Danio rerio gcshb – Glycine cleavage system H protein [Q6DGX4]

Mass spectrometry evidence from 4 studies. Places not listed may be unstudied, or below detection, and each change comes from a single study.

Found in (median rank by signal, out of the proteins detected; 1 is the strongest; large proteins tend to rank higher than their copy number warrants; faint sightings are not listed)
liver	#400 of 3000 (2 studies, 380 to 420)
gastrointestinal tract	#900 of 1700 (1 study)
larval trunk	#3600 of 5700 (1 study)